Zinc finger protein, putative (PF3D7_1358500) in Plasmodium falciparum

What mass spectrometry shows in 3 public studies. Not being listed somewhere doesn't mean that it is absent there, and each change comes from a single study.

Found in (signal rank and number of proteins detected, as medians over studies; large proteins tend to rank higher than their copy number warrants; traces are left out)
asexual blood stage (Plasmodium falciparum with Homo sapiens); no. 1100 of 5900 (1 study)
cultured cells; no. 1000 of 3800 (2 studies, 940 to 1100)
gametocytes; no. 1300 of 4300 (1 study)

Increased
GID1 knockout vs wild type, in Plasmodium falciparum parasites in cultured human red blood cells, whole cell lysate: 1.7-fold (n=5)
GID2 knockout vs wild type, in Plasmodium falciparum parasites in cultured human red blood cells, whole cell lysate: 1.7-fold (n=5)